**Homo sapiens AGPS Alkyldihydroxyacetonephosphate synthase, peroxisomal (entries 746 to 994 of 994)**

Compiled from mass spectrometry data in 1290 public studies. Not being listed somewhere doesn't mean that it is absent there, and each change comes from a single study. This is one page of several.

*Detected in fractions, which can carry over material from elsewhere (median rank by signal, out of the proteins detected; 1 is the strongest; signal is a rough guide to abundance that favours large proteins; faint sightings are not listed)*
lung adenocarcinoma cell lines, membranes | no. 240 of 2200 (1 study)
K562 cells, lysosomal insoluble fraction | no. 320 of 3600 (1 study)
retinal pigment epithelium, mitochondria-enriched fraction | no. 380 of 4100 (1 study)
HCT116 cells, membranes | no. 340 of 3100 (2 studies, 310 to 370)
NCCIT cells, membranes | no. 360 of 3400 (1 study)
fibroblasts, mitochondria | no. 300 of 2300 (1 study)
HEK293T cells, microsomes | no. 500 of 6400 (1 study)
fibroblasts, organelles | no. 520 of 6700 (1 study)
K562 cells, mitochondria insoluble fraction | no. 340 of 2700 (1 study)
U2OS cells, mitochondrial membranes | no. 400 of 3600 (1 study)
HEK293F cells, microsomes | no. 420 of 3500 (1 study)
fibroblasts, organelles (Homo sapiens with Murine respirovirus) | no. 580 of 6700 (1 study)
HEK293 cells, exported nanoparticle-condensate complexes | no. 360 of 2500 (1 study)
HEK293T cells, mitochondria | no. 390 of 2800 (2 studies, 300 to 470)
trophectoderm stem cells, nanovesicles | no. 340 of 2100 (1 study)
HEK293 cells, mitochondria | no. 430 of 3100 (6 studies, 150 to 790)
rhabdomyosarcoma cells, membranes | no. 540 of 4500 (1 study)
HEK293T cells, gel filtration complex fractions | no. 320 of 1500 (1 study)
myoblasts, membranes | no. 450 of 3000 (1 study)
THP-1 macrophages, lipid droplets | no. 340 of 1600 (1 study)
HCT116 cells, nucleus | no. 520 of 3500 (3 studies, 490 to 770)
NBL-S cells, plasma membrane | no. 640 of 4800 (1 study)
U2OS cells, mitochondria-enriched membranes | no. 580 of 3900 (1 study)
fibroblasts, nucleus (Homo sapiens with Murine respirovirus) | no. 760 of 6600 (1 study)
fibroblasts, nucleus | no. 790 of 6600 (1 study)
MDA-MB-231 cells, nucleus | no. 670 of 4600 (1 study)
N/TERT keratinocytes, cell surface | no. 530 of 2800 (1 study)
HCT116 cells, cytoplasm | no. 540 of 2700 (1 study)
SH-SY5Y cells, mitochondria | no. 580 of 3000 (1 study)
BEAS-2B cells, nucleus | no. 650 of 3600 (1 study)
MDA-MB-231 cells, membranes | no. 720 of 4300 (1 study)
IMR-5 cells, plasma membrane | no. 740 of 4500 (1 study)
K562 cells, lysosomes | no. 680 of 3700 (1 study)
MIA PaCa-2 cells, membranes | no. 540 of 2300 (1 study)
iPSC-derived cortical neurons, insoluble fraction | no. 650 of 3200 (1 study)
adipocytes, mitochondria | no. 510 of 2000 (1 study)
A549 cells, early endosomes (Homo sapiens with Influenza A virus) | no. 1000 of 7400 (1 study)
Kelly cells, plasma membrane | no. 690 of 3400 (1 study)
ARPE-19 cells, early endosomes | no. 610 of 2600 (1 study)
HEK293F cells, sucrose cushion pellet | no. 550 of 2000 (1 study)
NLF cells, plasma membrane | no. 810 of 4300 (1 study)
angular gyrus, sarkosyl-insoluble fraction | no. 1100 of 7500 (1 study)
neuroblastoma xenograft, plasma membrane | no. 820 of 4400 (1 study)
NGP cells, plasma membrane | no. 920 of 5500 (1 study)
KBM-7 cells, chromatin | no. 710 of 3200 (1 study)
skin, amyloid fibril extract | no. 540 of 1900 (1 study)
Ewing sarcoma xenograft tumors, plasma membrane (Homo sapiens with Mus musculus) | no. 540 of 1800 (1 study)
LAPC-4 cells, extracellular vesicles | no. 950 of 5600 (1 study)
K562 cells, NP-40-soluble fraction | no. 940 of 5400 (1 study)
SH-SY5Y cells, extracellular neuromelanin-like granules | no. 560 of 1900 (1 study)
H1299 cells, nuclear inclusions | no. 750 of 3300 (1 study)
HEK293 cells, nucleoplasm | no. 840 of 4000 (1 study)
Huh7 cells, cytoplasm | no. 1000 of 5700 (1 study)
induced pluripotent stem cells, mitochondria-enriched membranes | no. 770 of 3300 (1 study)
MOLM-13 cells, mitochondria | no. 620 of 2100 (1 study)
SK-N-AS cells, plasma membrane | no. 910 of 4400 (1 study)
kidney organoids, cellular fraction | no. 890 of 4100 (1 study)
T128 cells, cell surface | no. 740 of 2800 (1 study)
umbilical vein endothelial cells, mitochondria | no. 760 of 2900 (1 study)
naive pluripotent stem cells, chromatin | no. 1100 of 5600 (1 study)
HEK293 cells, soluble fraction | no. 940 of 4300 (1 study)
HEK293F cells, cytoplasm | no. 1100 of 5700 (1 study)
umbilical vein endothelial cells, mitochondria (Homo sapiens with Acinetobacter baumannii) | no. 760 of 2600 (1 study)
BEAS-2B cells, cytoplasm | no. 990 of 3800 (1 study)
RPE1 cells, chromatin | no. 1100 of 4600 (1 study)
kidney organoids, extracellular matrix | no. 980 of 3500 (1 study)
HEK293T cells, extracellular vesicles | no. 1100 of 4200 (1 study)
virions (Zaire ebolavirus with Homo sapiens) | no. 970 of 3300 (1 study)
brain white matter, myelin | no. 1100 of 4600 (1 study)
spinal cord, synaptoneurosomes | no. 1300 of 5500 (1 study)
liver, microsomes | no. 1100 of 3800 (1 study)
SH-SY5Y cells, plasma membrane | no. 1200 of 4600 (1 study)
16HBE14o- cells, microvesicles | no. 1100 of 3800 (1 study)
engineered vascular tissue, soluble extract | no. 1600 of 8100 (1 study)
SK-N-BE(2)-C cells, plasma membrane | no. 1300 of 4900 (1 study)
Huh7 cells, nucleus | no. 1200 of 4200 (1 study)
A549 cells, late endosomes (Homo sapiens with Influenza A virus) | no. 1700 of 7200 (1 study)
engineered vascular tissue, ECM-enriched extract (guanidine) | no. 1800 of 7800 (1 study)
IMR-90 cells, insoluble fraction | no. 1800 of 7300 (1 study)

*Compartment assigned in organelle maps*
peroxisome | U2OS cells, Flp-In 293 cells, MRC-5 cells, fibroblasts, liver, HEK293 cells, SGBS adipocytes, THP-1 cells, iNeurons, iPSC-CMs, CFBE41o- cells

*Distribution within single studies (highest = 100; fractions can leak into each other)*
biliary tract cancer cell lines 100, esophagus cancer cell lines 51, pleura cancer cell lines 49, liver cancer cell lines 49, down to prostate cancer cell lines 27
ABC-1 cells 100, RERF-LC-KJ cells 42, PC-3 cells 8
HBMEC/ciB cells crude membranes 100, HBMEC/ciB cells plasma membrane 74, hCMEC/D3 cells plasma membrane 42, hCMEC/D3 cells crude membranes 37
HCC1937 cells 100, HCC70 cells 74, HCC1187 cells 52, BT-549 cells 43, down to MCF7 cells 21
BT-20 cells 100, HCC1143 cells 87, HCC38 cells 81, SUM149PT cells 66, down to MCF7 cells 24
MDA-MB-231 cells 100, HCC1937 cells 70, MDA-MB-468 cells 68, MDA-MB-453 cells 56, down to BT-549 cells 41
ACHN cells 100, ECRF24 cells 79, Caki-1 cells 36, Caki-2 cells 7, down to A-498 cells 5
KOPN-8 cells cell surface 100, REH cells cell surface 71, BV-173 cells cell surface 63, BEL-1 cells cell surface 58, down to EBV B lymphoblastoid cells cell surface 24
HL-60 cells 100, PLB-985 cells 73, THP-1 cells 69, ML-2 cells 67, down to ME-1 cells 27
SU.86.86 cells 100, KYSE-270 cells 57, TT cells 40, COR-L24 cells 33
fractions of trophectoderm stem cells: nanovesicles 100, whole 34, extracellular vesicles 4
Huh7 cells 100, SNU-387 cells 78, PLC/PRF/5 cells 78, HuH-6 cells 73, down to HepG2 cells 13
GAMG cells 100, A549 cells 98, K562 cells 72, HEK293 cells 71, down to MCF7 cells 1
Huh7 cells 100, SNU-387 cells 78, PLC/PRF/5 cells 77, Huh-6 cells 73, down to HepG2 cells 13
SK-OV-3 cells 100, JHOC-5 cells 64, NIH:OVCAR-3 cells 50, CaOV3 cells 45, down to OVSAHO cells 24
MOLM-16 cells 100, NOMO-1 cells 90, K562 cells 43
fractions of HEK293T cells: REEP5-positive ER membrane vesicles 100, microsomes 42, whole 17
fractions of HEK293T cells: SEC61b-positive ER membrane vesicles 100, microsomes 62, whole 21
fractions of MDA-MB-231 cells: motile vesicles 100, blebbisomes 47, large extracellular vesicles 21, small extracellular vesicles 1

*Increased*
actinomycin D + nutlin-3a vs untreated, in human A549 lung carcinoma cells (lysate): 2.7× (n=3)
osteogenic induction for 14 days vs growth medium (day 0), mock control cells, in human ASC/TERT1 adipose-derived mesenchymal stem cells carrying an empty vector: 2.2× (n=3)
osteogenic induction for 14 days vs growth medium (day 0), control shRNA cells, in human ASC/TERT1 adipose-derived mesenchymal stem cells carrying a control shRNA vector: 2.2× (n=3)
EBV infection (2 days) vs uninfected, in primary B cells isolated from human peripheral blood and cultured: 1.6× (n=3)
EBV infection (4 days) vs uninfected, in primary B cells isolated from human peripheral blood and cultured: 2.6× (n=3)
EBV infection (7 days) vs uninfected, in primary B cells isolated from human peripheral blood and cultured: 2.5× (n=3)
EBV infection (14 days) vs uninfected, in primary B cells isolated from human peripheral blood and cultured: 2.5× (n=3)
EBV infection (28 days) vs uninfected, in primary B cells isolated from human peripheral blood and cultured: 2.5× (n=3)
leukocyte adhesion deficiency vs healthy, in purified blood neutrophil granulocytes from humans: 2× (n=3)
adipogenic differentiation (14 days) vs undifferentiated, in human bone marrow-derived mesenchymal stromal cells expanded in culture: 2.5× (n=5)
triple-negative breast tumor vs matched adjacent non-tumor tissue, in surgically resected breast tissue from patients with triple-negative breast cancer: 1.8× (n=9)
anti-CD3/CD28 activation with IL-2 (24 h) vs unstimulated, in human CD8+ T cells isolated from peripheral blood: 11× (n=3)
cortical organoids (BrainPhys medium) vs undifferentiated iPSCs, in 10-week cortical organoids differentiated from human induced pluripotent stem cells vs human induced pluripotent stem cells (UCLiOO017-A-1 line): 1.6× (n=3)
neoplastic parenchyma vs histologically healthy acinar parenchyma, in microdissected parenchymal regions of pancreas from pancreatic ductal adenocarcinoma patients: 2× (n=9)
MRPS31 knockout vs wild type, in human HEK293 cells: 1.8× (n=4)
follistatin vs untreated, in human embryonic stem cell-derived skeletal muscle myotubes (GENEA016 line) differentiated in culture: 1.5× (n=3)
Torin2 (24 h) vs DMSO, in human HMC3 microglial cells: 1.6× (n=3)
ATG12 knockout vs wild type, in day-12 induced neurons derived from human H9 embryonic stem cells: 1.4× (n=3)
ATG12 knockout vs wild type, in human H9 embryonic stem cell-derived induced neurons at day 20 of differentiation: 1.4× (n=4)
day 7 of differentiation vs day 0 iPSCs, in human Ff-I01 iPSCs differentiated into hepatocyte-like cells in 2D culture: 1.4× (n=3)
day 13 of differentiation vs day 0 iPSCs, in human Ff-I01 iPSCs differentiated into hepatocyte-like cells in 2D culture: 1.4× (n=3)
day 17 of differentiation vs day 0 iPSCs, in human Ff-I01 iPSCs differentiated into hepatocyte-like cells in 2D culture: 3.1× (n=2)
day 21 of differentiation vs day 0 iPSCs, in human Ff-I01 iPSCs differentiated into hepatocyte-like cells in 2D culture: 2.3× (n=3)
ATP6V1E1 knockdown vs non-targeting control, in lysosomes isolated by Lyso-IP from human K562 CRISPRi cells (total lysosomal extract): 1.4× (n=3)
differentiation day 3 (72 h) vs proliferating myoblasts (day -1), in immortalized human KM155C25 skeletal muscle satellite cells: 1.3× (n=3)
differentiation day 4 (96 h) vs proliferating myoblasts (day -1), in immortalized human KM155C25 skeletal muscle satellite cells: 1.4× (n=3)
hepatocellular carcinoma tumor vs adjacent non-tumor tissue, in liver tissue from patients with hepatocellular carcinoma: 2× (n=124)
hepatocellular carcinoma tumor vs adjacent non-tumorous liver, in immune cell-depleted cell pellets (tumor, hepatocyte and stromal cells) from liver tissue of patients with hepatocellular carcinoma: 2.2× (n=29)
severe alcohol-related hepatitis vs healthy liver, in RIPA-soluble protein fraction of human liver tissue: 1.5× (n=11)
compound T (48 h) vs DMSO, in human LNCaP cells: 1.8× (n=3)
Plasmax vs DMEM culture medium, in human MDA-MB-231BR breast cancer cells: quantified only in Plasmax (n=3)
pancreatoblastoma vs normal, in formalin-fixed paraffin-embedded pancreas tissue from people: 1.6× (n=9)
pancreatic ductal adenocarcinoma vs normal, in formalin-fixed paraffin-embedded pancreas tissue from people: 2.6× (n=9)
500 nM brequinar (7 days) vs DMSO, in human PaTu-8902 pancreatic cancer cells: 1.4× (n=3)
5 uM brequinar (7 days) vs DMSO, in human PaTu-8902 pancreatic cancer cells: 1.6× (n=3)
compound T (48 h) vs DMSO, in human PC3 cells: 1.6× (n=3)
signet ring carcinoma cells vs non-cancerous epithelial cells, in laser-microdissected cells from formalin-fixed prostate tissue of a patient with signet ring cell carcinoma: 2.3× (n=3)
ZNF217 knockout vs wild type, in human RC-K8 lymphoma cell clones: 1.5× (n=4)
day 8 vs day 0 of neuronal induction, 2D culture, in human ReNcell neural stem cells differentiated into neurons: 1.3× (n=2)
day 18 vs day 0 of neuronal induction, 3D culture, in human ReNcell neural stem cells differentiated into neurons: 1.3× (n=2)
48 h after enzymatic dissociation vs undissociated monolayer, in human induced pluripotent stem cell-derived retinal pigment epithelium monolayers: 1.7× (n=3)
differentiation for 10 days vs undifferentiated, wild type, in human SH-SY5Y neuroblastoma cells: 1.7× (n=3)
2 days after wounding vs 1 day after wounding, in full-thickness skin biopsies from leg wounds of healthy older adults: 1.5× (n=14)
7 days after wounding vs 1 day after wounding, in full-thickness skin biopsies from leg wounds of healthy older adults: 1.6× (n=14)
FB23-2 (8 µM, 24 h) vs DMSO, in patient-derived SU-DIPGXIII diffuse midline glioma cells: 1.8× (n=3)
20 nm ammonium gold nanoparticles (15 µg/mL, 24 h) vs untreated, in undifferentiated human THP-1 monocytic cells: 1.6× (n=3)
MVA infection (12 h) vs mock-infected (12 h), in PMA-differentiated human THP-1 macrophages: 1.4× (n=2)
MVA infection with cytosine arabinoside (12 h) vs mock-infected (12 h), in PMA-differentiated human THP-1 macrophages: 1.3× (n=2)

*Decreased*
22Rv1 prostate cancer cells vs benign RWPE-1 cells, both in MEM, in human 22Rv1 prostate cancer cells vs human RWPE-1 benign prostate epithelial cells: 2.3× (n=3)
riboflavin-deficient vs 1 µM riboflavin medium, 96 h, in human A375 melanoma cells: 3.2× (n=5)
riboflavin-deficient vs 1 µM riboflavin medium, 144 h, in human A375 melanoma cells: 2.7× (n=5)
BT-549 triple-negative breast cancer cells vs non-tumorigenic MCF-10A cells, in human BT-549 breast cancer cells vs human MCF-10A breast epithelial cells: 7.9× (n=9)
day 43 vs day 0 of differentiation, in human cerebral organoids derived from stem cells: 1.4× (n=4)
day 70 vs day 0 of differentiation, in human cerebral organoids derived from stem cells: 1.6× (n=4)
day 120 vs day 0 of differentiation, in human cerebral organoids derived from stem cells: 1.6× (n=4)
30 days of differentiation vs undifferentiated stem cells, in human neocortex-derived neuroepithelial stem cell cultures: 2.3× (n=3)
60 days of differentiation vs undifferentiated stem cells, in human neocortex-derived neuroepithelial stem cell cultures: 1.9× (n=3)
90 days of differentiation vs undifferentiated stem cells, in human neocortex-derived neuroepithelial stem cell cultures: 1.9× (n=3)
120 days of differentiation vs undifferentiated stem cells, in human neocortex-derived neuroepithelial stem cell cultures: 3.2× (n=2)
embryoid body differentiation vs undifferentiated stem cells, in embryoid bodies differentiated from human HS980 embryonic stem cells vs human HS980 embryonic stem cells: 1.7× (n=3)
CSC-enriched spheroids in serum-free 3D culture vs adherent parental cells in serum-containing medium, in human HCT116 colorectal cancer cells: 1.9× (n=3)
HNF4A DNA-binding domain deletion vs wild type, at day 9, in hepatic progenitor cells (day 9 of differentiation) derived from human embryonic stem cells: 1.8× (n=4)
HNF4A DNA-binding domain deletion vs wild type, at day 16, in immature hepatocytes (day 16 of differentiation) derived from human embryonic stem cells: 2.1× (n=4)
JMJD5 knockout vs wild type, in human HepG2 cells: 1.5× (n=3)
10 µM DUBTAC A1 (48 h) vs DMSO, in human Huh7 cells: 1.6× (n=3)
day 7 vs day 0 of differentiation, in human imBMEP-A immortalized bone marrow erythroid progenitor cells: 3.7× (n=8)
Ngn2-induced neurons (18 days) vs hiPSCs, in human hiPSC-derived Ngn2-induced neurons vs human hiPSCs: 1.8× (n=2)
day 4 vs day 0 of neuronal differentiation, in H9 human embryonic stem cells differentiating into induced neurons by NGN2 induction: 2× (n=2)
day 6 vs day 0 of neuronal differentiation, in H9 human embryonic stem cells differentiating into induced neurons by NGN2 induction: 1.8× (n=2)
day 8 vs day 0 of neuronal differentiation, in H9 human embryonic stem cells differentiating into induced neurons by NGN2 induction: 2.1× (n=2)
day 10 vs day 0 of neuronal differentiation, in H9 human embryonic stem cells differentiating into induced neurons by NGN2 induction: 1.8× (n=2)
day 12 vs day 0 of neuronal differentiation, in H9 human embryonic stem cells differentiating into induced neurons by NGN2 induction: 1.9× (n=2)
9 days of differentiation vs undifferentiated iPSCs, in human iPSC-derived NGN2-induced glial-free excitatory neurons (igNeurons) differentiated from iPSCs: 2.6× (n=3)
Crohn's disease vs healthy control, in intestinal biopsies (ileum or colon) from newly diagnosed, treatment-naive patients and healthy controls: 1.7× (n=67)
day 9 of differentiation vs day 0 iPSCs, in human Ff-I01 iPSCs differentiated into hepatocyte-like cells in 2D culture: 1.5× (n=3)
chronic BRAF-inhibitor resistant vs parental, both DMSO-treated, in human K029A melanoma cells: 1.6× (n=3)
PMA vs untreated, in SNORD127-inactivated cells, in human K562 cells with SNORD127 gene inactivated: 2.3× (n=3)
PMA vs untreated, in SNORD98-inactivated cells, in human K562 cells with SNORD98 gene inactivated: 2.3× (n=4)
PMA vs untreated, in SNORD91A-inactivated cells, in human K562 cells with SNORD91A gene inactivated: 1.9× (n=4)
day 34 vs day 22 of differentiation, in kidney organoids differentiated from human induced pluripotent stem cells: 1.7× (n=3)
Melbourne Medium vs conventional DMEM, both in 2D culture, in human MDA-MB-231 breast cancer cells: 1.6× (n=4)
formalin-fixed paraffin-embedded vs fresh frozen preservation, in WHO grade I meningioma tumour tissue from patients: 1.6× (n=8)
day 120 vs day 40 in hSYN1::dTomato+ neurons, in hSYN1::dTomato-positive cells FACS-sorted from telencephalic organoids grown from human H9 dual reporter stem cells: 1.3× (n=3)
differentiated vs undifferentiated, wild type, in human SH-SY5Y neuroblastoma cells: 1.7× (n=3)
retinoic acid then retinoic acid plus TPA in 10% FBS for 6 days vs undifferentiated, in human SH-SY5Y neuroblastoma cells: 1.6× (n=3)
retinoic acid then retinoic acid plus TPA in 3% FBS for 6 days vs undifferentiated, in human SH-SY5Y neuroblastoma cells: 1.6× (n=3)
periprosthetic joint infection vs non-infectious arthroplasty failure, in sonicate fluid from arthroplasty components removed at revision surgery from people: 1.7× (n=24)
elexacaftor/tezacaftor/ivacaftor therapy (3 months) vs before therapy, in cystic fibrosis, in sputum of adults and adolescents: 1.9× (n=33)
primary ciliary dyskinesia vs cystic fibrosis before therapy, in sputum of adults and adolescents: 1.8× (n=29)
ELX/TEZ/IVA treatment vs baseline before treatment, in sputum of people with cystic fibrosis: 1.8× (n=23)
CPSF6 knockdown vs non-silencing control, both at 37 °C, in human U-2 OS osteosarcoma cells: 1.6× (n=4)
CPSF6 knockdown vs non-silencing control, both at 39 °C, in human U-2 OS osteosarcoma cells: 1.6× (n=4)

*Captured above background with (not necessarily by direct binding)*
HA-SARS-CoV ORF9b pull-down vs control pull-down, in anti-HA pull-downs from human A549 cells expressing HA-tagged viral proteins: 3.1× (n=4)
NCAP-GFP-His pull-down vs GFP-His alone, both untreated, in anti-His pull-downs from human A549 lung carcinoma cells transfected with GFP-His-tagged constructs: 2.2× (n=3)
calnexin-HA pull-down vs untagged-cell pull-down, mock-infected, in anti-HA pull-downs of ER-enriched post-mitochondrial fractions from human A549 cells: 13× (n=6)
sHA1 pull-down vs biotin alone, in pull-downs with NeutrAvidin beads from lysates of human bone marrow stromal cells: quantified only in sHA1 (n=5)
45S rRNA FISH+ labeling vs control, in streptavidin pull-downs of biotinylated proteins from fixed human cultured cells: 2.7× (n=3)
x-alk-IAA probe with UV vs DMSO vehicle, in neutravidin pull-downs of clicked probe-labeled proteins from human epithelial cancer cells: 2.3× (n=4)
AIFM1-HA pull-down vs mock, in anti-HA pull-downs from human HEK293T AIFM1 knockout cells: quantified only in AIFM1-HA (n=4)
TOMM22-FLAG pull-down vs empty vector pull-down, both after tBu-PhoX crosslinking, in anti-FLAG pull-downs from mitochondria of human HEK293T cells: 7.4× (n=5)
ER-tag anti-HA IP vs control-tag IP, in human HEK293T cells expressing EMC3-mScarlet epitope-tag constructs: 71× (n=3)
PRICKLE2 miniTurboID vs miniTurboID alone, in streptavidin pull-downs of biotinylated proteins from human HEK293 T-REx cells expressing miniTurboID-V5: 4.3× (n=5)
pac-17-HDHA probe with UV vs without UV, in primary human M2 macrophages differentiated from monocytes with M-CSF, probe pull-downs: 4.3× (n=3)
surface biotinylation pull-down vs non-biotinylated control, in KMT2A-rearranged B-cell precursor acute lymphoblastic leukemia patient-derived xenograft cells isolated from spleens of NSG mice: 3.2× (n=11)
PP-2 probe (5 µM) vs null probe (20 µM), in biotin-azide Neutravidin pull-downs of photo-crosslinked probe-labelled proteins from human SJSA-1 cells: 2.3× (n=4)
GFP-VPS4a pull-down vs GFP control pull-down, in anti-GFP pull-downs from human U2OS cells: 3.5× (n=3)

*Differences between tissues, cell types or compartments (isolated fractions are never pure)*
late vs early endosomes, infected without amphotericin B, in Homo sapiens A549 cells: 1.9× lower (n=3)
density fraction 4 (endo-lysosomal-enriched EVs) vs fraction 1 (plasma membrane-enriched EVs), in extracellular vesicles isolated by density gradient from postmortem brain tissue of individuals with Alzheimer's disease: 1.8× higher (n=8)
density fraction 7 (mitochondria-enriched EVs) vs fraction 4 (endo-lysosomal-enriched EVs), in extracellular vesicles isolated by density gradient from postmortem brain tissue of individuals with Alzheimer's disease: 3.7× higher (n=8)
density fraction 8 vs fraction 1, in extracellular vesicles isolated by density gradient from postmortem brain tissue of individuals with Alzheimer's disease: 4.8× higher (n=5)
membrane/organelle fraction vs cytosol, resting cells, in Homo sapiens CD4+ T cells: 4.4× higher (n=3)
nucleus vs cytoplasm in mock-infected cells, in Homo sapiens cultured cells: 7.8× lower (n=4)
foreskin fibroblasts vs HS980 embryonic stem cells, in Homo sapiens: 1.3× lower (n=3)
nuclear vs cytoplasmic fraction, mock-infected, in Homo sapiens foreskin fibroblasts: 4.7× lower (n=3)
HBMEC/ciB vs hCMEC/D3 plasma membrane, in Homo sapiens plasma membrane: 1.6× higher (n=3)
nuclear fraction vs cytoplasmic fraction, in Homo sapiens HEK293F cells: 4.1× lower (n=4)
microsomes vs cell lysate, in human HEK293T cells expressing cleavable epitope-tagged REEP5: 2.5× higher (n=3)
microsomes vs cell lysate, in human HEK293T cells expressing cleavable epitope-tagged SEC61b: 2.6× higher (n=3)
HepG2 cells vs PH5CH hepatocytes, in Homo sapiens: 2.4× lower (n=3)
Huh-7 Lunet hepatoma cells vs HEK293 cells, in Homo sapiens: 2.4× higher (n=4)
KURAMOCHI vs NIHOVCAR3 cells, in Homo sapiens: 1.7× lower (n=6)
KURAMOCHI vs CAOV3 cells, in Homo sapiens: 1.5× lower (n=6)
CD44-negative GLAST-negative oligodendrocyte-like cells vs CD44-positive GLAST-positive astrocyte-like cells, in sorted cells of the IDH1-mutant astrocytoma-derived line LGG275 after growth factor withdrawal: 1.8× lower (n=3)
blood vessels vs alveoli, in laser-microdissected formalin-fixed paraffin-embedded lung sections from people with idiopathic pulmonary fibrosis: 2.8× higher (n=3)
MCF-7 vs HEK293 cells, in Homo sapiens: 19× lower (n=3)
MoVes vs small EVs, in extracellular vesicles from human MDA-MB-231 breast cancer cells: 72× higher (n=3)
ductal organoids vs exocrine tissue, in Homo sapiens: 5.1× higher (n=2)
stroma vs tumor epithelium, in Homo sapiens: 3.8× lower (n=15)
RKO cells vs iPSCs, in Homo sapiens: 1.5× lower (n=3)
SCC-25 cells vs HSC-6 cells, in Homo sapiens: 1.5× higher (n=3)
extruded nanovesicles vs whole cell lysate, in Homo sapiens trophectoderm stem cells: 2.7× higher (n=5)
extracellular vesicles vs whole cell lysate, in Homo sapiens trophectoderm stem cells: 6.2× lower (n=6)

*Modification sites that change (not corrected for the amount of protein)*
K108 GlyGly(K) remnant of ubiquitin and ISG15 conjugation (O00116): ISG15 knockdown vs control, in lipid droplets isolated from oleic acid-treated, Mycobacterium tuberculosis-infected human THP-1 macrophages: quantified only in Control (n=3)
K347 acetylation (O00116): HDAC3 knockout with catalytically inactive HDAC3 vs wild type, in human HAP1 cells: 1.3× lower (n=3)
K476 acetylation (O00116): MS-275 (3 µM, 24 h) vs untreated, in human HAP1 cells: 1.3× higher (n=3)
K476 acetylation (O00116): KANSL2 knockout vs wild type, in human JJN3 multiple myeloma cells: 1.6× lower (n=4)
S158 phosphorylation (O00116): 10% serum (10 min) vs untreated, in human HepG2 cells: 85× lower (n=4)
S42 phosphorylation (O00116): Salmonella infection for 2 h vs 30 min, in human HCT116 cells: 1.9× higher (n=3)
S589 phosphorylation (O00116): 10% serum (10 min) vs untreated, in human cardiac myocytes (HCM) in culture: 3.9× lower (n=4)
S589 phosphorylation (O00116): 10% serum (10 min) vs untreated, in human DLD-1 cells: 2.1× lower (n=4)
S589 phosphorylation (O00116): 10% serum (10 min) vs untreated, in human ML-1 cells: 2× lower (n=4)
S65 phosphorylation (O00116): DYRK1A(WT)-SFB overexpression vs parental, in human RPE-1 retinal pigment epithelial cells: 1.9× higher (n=4)
S65 phosphorylation (O00116): kinase-dead DYRK1A(K188R)-SFB vs wild-type DYRK1A-SFB overexpression, in human RPE-1 retinal pigment epithelial cells: 2.1× lower (n=4)
S65 phosphorylation (O00116): 2 µM rosiglitazone vs solvent control, in differentiated human SGBS adipocytes at day 12: 1.6× higher (n=4)
S80 phosphorylation (O00116): 10% serum (10 min) vs untreated, in human cardiac myocytes (HCM) in culture: 18× lower (n=4)
T356 phosphorylation (O00116): 10% serum (10 min) vs untreated, in human DLD-1 cells: 6.8× lower (n=4)
T68 phosphorylation (O00116): cisplatin for 24 h vs untreated, V5-CT45 cells, in human OVCAR5 ovarian cancer cells: 2.5× higher (n=4)
T82 phosphorylation (O00116): kinase-dead DYRK1A(K188R)-SFB vs wild-type DYRK1A-SFB overexpression, in human RPE-1 retinal pigment epithelial cells: 2.3× lower (n=4)
Y387 phosphotyrosine (O00116): ETC-159 (56 h) vs vehicle, in orthotopic xenograft tumours of human HPAF-II pancreatic cancer cells in NSG mice: 1.6× lower (n=5)
Y485 phosphotyrosine (O00116): CRP-XL (10 µg/ml, 5 min) vs resting, in washed blood platelets from healthy adult volunteers: 1.6× lower (n=5)